aglb – 4-alpha-glucanotransferase in Danio rerio

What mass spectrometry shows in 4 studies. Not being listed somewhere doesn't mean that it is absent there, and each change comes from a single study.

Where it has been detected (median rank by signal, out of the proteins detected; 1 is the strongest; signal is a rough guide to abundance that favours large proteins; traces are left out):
larva: no. 1300 of 6000 (1 study)
larval trunk: no. 1200 of 5700 (1 study)
ventricle: no. 1700 of 5000 (1 study)
atrium: no. 2500 of 5300 (1 study)
embryo: no. 3100 of 7700 (1 study)